# Rattus norvegicus Coagulation factor VII (F7)

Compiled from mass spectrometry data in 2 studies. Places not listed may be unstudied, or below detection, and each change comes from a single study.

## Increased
lung tissue of rats; 3 h after oleic acid vs before treatment: 3x (n=3)

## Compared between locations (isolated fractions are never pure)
femoral bone tissue of rats; defect callus with scaffold vs contralateral bone, non-diabetic rats, 21 days: 2.3x lower (n=4)
femoral bone tissue of rats; defect callus with scaffold vs contralateral bone, diabetic rats, 21 days: 1.5x lower (n=4)